Bos taurus MYH3 MYH3 protein [A6QPA6]

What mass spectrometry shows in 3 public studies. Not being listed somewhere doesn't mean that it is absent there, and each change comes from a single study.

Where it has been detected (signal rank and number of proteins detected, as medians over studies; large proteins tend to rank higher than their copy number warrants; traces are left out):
* skeletal muscle — no. 66 of 940 (1 study)
* myoblasts — no. 1100 of 4800 (1 study)
* Brie cheese (microbial community with Bos taurus) — no. 760 of 1400 (1 study)

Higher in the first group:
* conventional differentiation medium vs undifferentiated myoblasts in myoblast medium [primary bovine myoblast lines derived from skeletal muscle and expanded in culture]: 11× (n=2)